Title: Plasmodium falciparum PF3D7_0935600 (Gametocytogenesis-implicated protein)

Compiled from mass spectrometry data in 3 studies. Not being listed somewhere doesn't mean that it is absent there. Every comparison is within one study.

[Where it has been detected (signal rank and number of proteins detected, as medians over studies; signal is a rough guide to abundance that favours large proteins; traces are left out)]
gametocytes [no. 2100 of 4300 (1 study)]
asexual blood stage (Plasmodium falciparum with Homo sapiens) [no. 2600 of 5900 (1 study)]
cultured cells [no. 2400 of 4100 (1 study)]

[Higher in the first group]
DPL deletion vs wild type, day 9 — Plasmodium falciparum IGP2 gametocytes in cultured human red blood cells — 1.6x (n=4)

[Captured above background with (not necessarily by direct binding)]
PhIL1-BirA-GFP with biotin vs wild-type 3D7 with biotin — streptavidin pull-downs from Plasmodium falciparum PfPhIL1-BirA-GFP blood-stage parasites vs streptavidin pull-downs from Plasmodium falciparum 3D7 blood-stage parasites — 2.5x (n=2)